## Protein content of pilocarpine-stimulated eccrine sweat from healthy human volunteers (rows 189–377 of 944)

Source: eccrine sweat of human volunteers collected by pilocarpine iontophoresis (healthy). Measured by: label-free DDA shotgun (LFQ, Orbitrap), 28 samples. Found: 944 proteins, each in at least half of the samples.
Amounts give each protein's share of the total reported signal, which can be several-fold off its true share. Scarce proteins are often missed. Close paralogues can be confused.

L-lactate dehydrogenase B chain (LDHB): 0.024%; Peroxiredoxin-6 (PRDX6): 0.024%; Sialate O-acetylesterase (SIAE): 0.024%; Immunoglobulin kappa light chain (P0DOX7): 0.024%; Furin (FURIN): 0.023%; Protein CREG1 (CREG1): 0.023%; Tuftelin (TUFT1): 0.023%; Copine-3 (CPNE3): 0.023%; Dipeptidyl peptidase 2 (DPP7): 0.023%; Alpha-aminoadipic semialdehyde dehydrogenase (ALDH7A1): 0.023%; Lysosomal Pro-X carboxypeptidase (PRCP): 0.023%; Nucleoside diphosphate kinase B (NME2/NME2P1): 0.022%; Endoplasmin (HSP90B1): 0.022%; Nucleoside diphosphate kinase A (NME1): 0.022%; Ribonuclease T2 (RNASET2): 0.022%; Retinoid-inducible serine carboxypeptidase (SCPEP1): 0.021%; Proteasome subunit beta type-1 (PSMB1): 0.021%; Thrombospondin type-1 domain-containing protein 4 (THSD4): 0.021%; Plasminogen activator inhibitor 2 (SERPINB2): 0.02%; Delta-aminolevulinic acid dehydratase (ALAD): 0.02%; Malate dehydrogenase, mitochondrial (MDH2): 0.02%; Disintegrin and metalloproteinase domain-containing protein 10 (ADAM10): 0.02%; Talin-1 (TLN1): 0.02%; Lactoylglutathione lyase (GLO1): 0.02%; Secreted Ly-6/uPAR-related protein 1 (SLURP1): 0.02%.
Repetin (RPTN): 0.02%; Proteasome subunit alpha type-6 (PSMA6): 0.019%; Neutral alpha-glucosidase AB (GANAB): 0.019%; Macrophage migration inhibitory factor (MIF): 0.019%; Cathepsin L2 (CTSV): 0.019%; Histone H4 (H4C1): 0.019%; Phosphoglycerate mutase 1 (PGAM1): 0.019%; Glutathione S-transferase Mu 3 (GSTM3): 0.018%; Rab GDP dissociation inhibitor beta (GDI2): 0.018%; Glutaminyl-peptide cyclotransferase (QPCT): 0.018%; Elongation factor 2 (EEF2): 0.018%; Proteasome subunit alpha type-4 (PSMA4): 0.017%; Ubiquitin-like modifier-activating enzyme 1 (UBA1): 0.017%; Lysosomal alpha-glucosidase (GAA): 0.017%; Profilin-1 (PFN1): 0.017%; Programmed cell death protein 6 (PDCD6): 0.017%; N(4)-(beta-N-acetylglucosaminyl)-L-asparaginase (AGA): 0.017%; Kallikrein-5 (KLK5): 0.017%; Dipeptidyl peptidase 1 (CTSC): 0.016%; Calpain small subunit 2 (CAPNS2): 0.016%; Apolipoprotein D (APOD): 0.016%; Annexin A1 (ANXA1): 0.016%; Calreticulin (CALR): 0.016%; Proteasome subunit alpha type-3 (PSMA3): 0.016%; Plectin (PLEC): 0.016%.
Renin receptor (ATP6AP2): 0.016%; Moesin (MSN): 0.016%; Aldo-keto reductase family 1 member A1 (AKR1A1): 0.016%; Carbonic anhydrase 2 (CA2): 0.015%; N-sulphoglucosamine sulphohydrolase (SGSH): 0.015%; Retroviral-like aspartic protease 1 (ASPRV1): 0.015%; Heme-binding protein 2 (HEBP2): 0.015%; Cytosol aminopeptidase (LAP3): 0.015%; Signal peptide, CUB and EGF-like domain-containing protein 2 (SCUBE2): 0.015%; Extracellular matrix protein 1 (ECM1): 0.015%; Proteasome subunit beta type-2 (PSMB2): 0.014%; Beta-hexosaminidase subunit alpha (HEXA): 0.014%; Mammaglobin-A (SCGB2A2): 0.014%; 6-phosphogluconate dehydrogenase, decarboxylating (PGD): 0.014%; Immunoglobulin heavy constant alpha 1 (IGHA1): 0.014%; Tubulin alpha-4A chain (TUBA4A): 0.014%; Calpain small subunit 1 (CAPNS1): 0.014%; V-type proton ATPase subunit S1 (ATP6AP1): 0.014%; Tubulin beta-4B chain (TUBB4B/TUBB4A): 0.014%; Ras GTPase-activating-like protein IQGAP1 (IQGAP1): 0.014%; PITH domain-containing protein 1 (PITHD1): 0.014%; Lipocalin-1 (LCN1): 0.014%; Gamma-interferon-inducible lysosomal thiol reductase (IFI30): 0.013%; Annexin A3 (ANXA3): 0.013%; Puromycin-sensitive aminopeptidase (NPEPPS): 0.013%.
NAD(P)H-hydrate epimerase (NAXE): 0.013%; Alpha-N-acetylgalactosaminidase (NAGA): 0.013%; Tropomyosin alpha-3 chain (TPM3): 0.013%; Putative protein-lysine deacylase ABHD14B (ABHD14B): 0.013%; Hypoxia up-regulated protein 1 (HYOU1): 0.012%; Heat shock protein beta-1 (HSPB1): 0.012%; Extracellular superoxide dismutase [Cu-Zn] (SOD3): 0.012%; Serotransferrin (TF): 0.012%; Gamma-enolase (ENO2): 0.012%; Acyl-protein thioesterase 1 (LYPLA1): 0.012%; Monocyte differentiation antigen CD14 (CD14): 0.012%; Latexin (LXN): 0.012%; Carbonyl reductase [NADPH] 1 (CBR1): 0.012%; E3 ubiquitin-protein ligase RNF167 (RNF167): 0.012%; Plastin-2 (LCP1): 0.012%; Alpha-actinin-4 (ACTN4): 0.012%; Proteasome subunit beta type-6 (PSMB6): 0.011%; Immunoglobulin lambda constant 3 (IGLC3/IGLC2/IGLC6/…): 0.011%; E3 ubiquitin-protein ligase MYCBP2 (MYCBP2): 0.011%; Phospholipase B1, membrane-associated (PLB1): 0.011%; Cofilin-1 (CFL1): 0.011%; Rho GDP-dissociation inhibitor 1 (ARHGDIA): 0.011%; Glutathione reductase, mitochondrial (GSR): 0.011%; Acid ceramidase (ASAH1): 0.011%; Sodium channel and clathrin linker 1 (SCLT1): 0.011%.
Echinoderm microtubule-associated protein-like 4 (EML4): 0.011%; Peptidyl-prolyl cis-trans isomerase B (PPIB): 0.01%; Centromere protein F (CENPF): 0.01%; Plastin-3 (PLS3): 0.01%; Fructose-bisphosphate aldolase C (ALDOC): 0.01%; Disintegrin and metalloproteinase domain-containing protein 9 (ADAM9): 0.01%; Peroxisomal multifunctional enzyme type 2 (HSD17B4): 0.01%; Biotinidase (BTD): 0.01%; Cytosolic non-specific dipeptidase (CNDP2): 0.0099%; Proteasome subunit beta type-5 (PSMB5): 0.0099%; Alpha-galactosidase A (GLA): 0.0099%; Prostaglandin reductase 1 (PTGR1): 0.0097%; Neuroserpin (SERPINI1): 0.0097%; Dihydrolipoyllysine-residue succinyltransferase component of 2-oxoglutarate dehydrogenase complex, mitochondrial (DLST): 0.0097%; Junction plakoglobin (JUP): 0.0097%; Carbonyl reductase [NADPH] 3 (CBR3): 0.0095%; Transitional endoplasmic reticulum ATPase (VCP): 0.0095%; Aquaporin-5 (AQP5): 0.0094%; Peroxiredoxin-5, mitochondrial (PRDX5): 0.0093%; Adenosylhomocysteinase (AHCY): 0.0093%; Keratin, type II cytoskeletal 78 (KRT78): 0.0092%; Calpastatin (CAST): 0.0091%; Keratinocyte proline-rich protein (KPRP): 0.009%; Annexin A6 (ANXA6): 0.0089%; GTP cyclohydrolase 1 feedback regulatory protein (GCHFR): 0.0089%.
Ubiquitin carboxyl-terminal hydrolase 7 (USP7): 0.0087%; Scinderin (SCIN): 0.0087%; Zinc finger homeobox protein 4 (ZFHX4): 0.0086%; Sortilin (SORT1): 0.0083%; Glyoxalase domain-containing protein 4 (GLOD4): 0.0082%; Tropomyosin alpha-4 chain (TPM4): 0.0082%; Cell adhesion molecule CEACAM5 (CEACAM5): 0.0081%; EGF-containing fibulin-like extracellular matrix protein 1 (EFEMP1): 0.008%; Histidine--tRNA ligase, cytoplasmic (HARS1): 0.008%; Antithrombin-III (SERPINC1): 0.008%; Mesencephalic astrocyte-derived neurotrophic factor (MANF): 0.0079%; Solute carrier family 38 member 10 (SLC38A10): 0.0079%; Tubulin beta chain (TUBB/TUBB2B/TUBB2A): 0.0079%; Transport and Golgi organization protein 1 homolog (MIA3): 0.0079%; Flavin reductase (NADPH) (BLVRB): 0.0078%; Alpha-actinin-1 (ACTN1): 0.0076%; Lactotransferrin (LTF): 0.0076%; Myosin light polypeptide 6 (MYL6): 0.0076%; Beta-galactosidase (GLB1): 0.0075%; Proactivator polypeptide-like 1 (PSAPL1): 0.0075%; Tissue alpha-L-fucosidase (FUCA1): 0.0073%; Dihydrolipoyl dehydrogenase, mitochondrial (DLD): 0.0073%; Collagen alpha-1(VI) chain (COL6A1): 0.0073%; Phospholysine phosphohistidine inorganic pyrophosphate phosphatase (LHPP): 0.0072%; Glutathione S-transferase Mu 2 (GSTM2): 0.0072%.
Tropomyosin alpha-1 chain (TPM1): 0.0071%; Disintegrin and metalloproteinase domain-containing protein 15 (ADAM15): 0.0071%; Nicastrin (NCSTN): 0.007%; Protein S100-P (S100P): 0.007%; Adenosine 5'-monophosphoramidase HINT1 (HINT1): 0.0069%; Syntenin-1 (SDCBP): 0.0069%; S-methyl-5'-thioadenosine phosphorylase (MTAP): 0.0068%; Proteasome subunit alpha type-2 (PSMA2): 0.0068%; Rab GDP dissociation inhibitor alpha (GDI1): 0.0068%; Inositol monophosphatase 1 (IMPA1): 0.0067%; Toll-interacting protein (TOLLIP): 0.0067%; CD9 antigen (CD9): 0.0067%; Lipolysis-stimulated lipoprotein receptor (LSR): 0.0067%; Desmocollin-2 (DSC2): 0.0066%; Annexin A7 (ANXA7): 0.0066%; Podocalyxin (PODXL): 0.0065%; Gasdermin-A (GSDMA): 0.0065%; Phospholipase B-like 1 (PLBD1): 0.0064%; G-protein coupled receptor family C group 5 member C (GPRC5C): 0.0064%; Ribonuclease inhibitor (RNH1): 0.0064%; Transketolase (TKT): 0.0064%; CD63 antigen (CD63): 0.0064%; Protein disulfide-isomerase A3 (PDIA3): 0.0064%; DNA damage-binding protein 1 (DDB1): 0.0064%; Polypeptide N-acetylgalactosaminyltransferase 2 (GALNT2): 0.0063%.
Chloride intracellular channel protein 1 (CLIC1): 0.0063%; Keratin, type II cytoskeletal 80 (KRT80): 0.0063%; Ribosyldihydronicotinamide dehydrogenase [quinone] (NQO2): 0.0063%; Cystatin-C (CST3): 0.0063%; Aminopeptidase N (ANPEP): 0.0063%; Protein KPLCE (KPLCE): 0.0062%; WD repeat-containing protein 1 (WDR1): 0.0062%; Sodium/potassium-transporting ATPase subunit alpha-1 (ATP1A1/ATP1A3/ATP1A2): 0.0061%; Oxaloacetate tautomerase FAHD1, mitochondrial (FAHD1): 0.0061%; Galectin-7 (LGALS7): 0.0061%; D-3-phosphoglycerate dehydrogenase (PHGDH): 0.006%; Hypoxanthine-guanine phosphoribosyltransferase (HPRT1): 0.006%; Ubiquitin carboxyl-terminal hydrolase 15 (USP15): 0.0059%; N(G),N(G)-dimethylarginine dimethylaminohydrolase 1 (DDAH1): 0.0059%.